ZMPSTE24 – CAAX prenyl protease in Chlorocebus sabaeus [A0A0D9S7N0]

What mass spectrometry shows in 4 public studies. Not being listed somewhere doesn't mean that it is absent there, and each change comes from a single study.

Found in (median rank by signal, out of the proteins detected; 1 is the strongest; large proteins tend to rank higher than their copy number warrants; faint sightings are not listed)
COS-7 cells: #1500 of 7900 (1 study)
Vero E6 cells (Chlorocebus sabaeus with Severe acute respiratory syndrome coronavirus 2): #1200 of 4400 (3 studies, 1200 to 2500)
Vero E6 cells: #1800 of 5100 (2 studies, 1100 to 2500)